Dpagt1, UDP-N-acetylglucosamine--dolichyl-phosphate N-acetylglucosaminephosphotransferase, Rattus norvegicus

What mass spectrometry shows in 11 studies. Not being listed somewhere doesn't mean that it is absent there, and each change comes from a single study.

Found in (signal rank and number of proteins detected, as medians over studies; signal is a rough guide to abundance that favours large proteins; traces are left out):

- NR8383 cells  rank 2100 of 6000 (1 study)
- kidney tubules  rank 2700 of 5900 (1 study)
- right ventricle  rank 2700 of 5300 (1 study)
- liver  rank 2400 of 4100 (3 studies, 2100 to 4700)
- glomerulus  rank 3100 of 6200 (1 study)
- left ventricle  rank 3100 of 5400 (1 study)
- right atrium  rank 3300 of 5700 (1 study)
- left atrium  rank 3900 of 5600 (1 study)
- INS-1E cells  rank 5300 of 10000 (1 study)
- heart  rank 4300 of 6700 (1 study)

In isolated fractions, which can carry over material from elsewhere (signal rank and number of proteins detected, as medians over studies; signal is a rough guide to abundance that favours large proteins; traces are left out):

- liver, microsomes  rank 1300 of 5400 (1 study)

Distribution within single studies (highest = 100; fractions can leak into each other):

- fractions of INS-1E cells: membranes 100, whole 41, nucleus 13

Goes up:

- angiotumoroid (tumor cells plus microvascular fragments) vs tumor cell spheroid — angiotumoroids of primary rat breast tumor cells co-cultured with adipose-derived microvascular fragments in low-attachment culture vs spheroids of primary rat breast tumor cells grown in low-attachment culture — 1.7-fold (n=4)

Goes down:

- 7-day myotubes vs undifferentiated myoblasts — membrane-enriched fraction of rat L6 myoblast cell line differentiated into myotubes — 1.3-fold (n=3)

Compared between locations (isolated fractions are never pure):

- membrane fraction vs total lysate — Rattus norvegicus INS-1E cells — 2-fold higher (n=3)
- nucleus vs total lysate — Rattus norvegicus INS-1E cells — 3.3-fold lower (n=3)